**Caenorhabditis elegans Serine/threonine-protein kinase/endoribonuclease ire-1 (ire-1)**

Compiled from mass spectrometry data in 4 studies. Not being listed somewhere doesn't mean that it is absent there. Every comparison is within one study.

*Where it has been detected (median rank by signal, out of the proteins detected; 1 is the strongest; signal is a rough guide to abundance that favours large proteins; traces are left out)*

- whole animal	rank 2800 of 6000 (1 study)
- young adult	rank 3700 of 5400 (1 study)
- L4 larva	rank 4100 of 6000 (1 study)

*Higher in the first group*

- insoluble protein aggregates from Caenorhabditis elegans | day 6 vs day 0, wild type | 2.3x (n=3)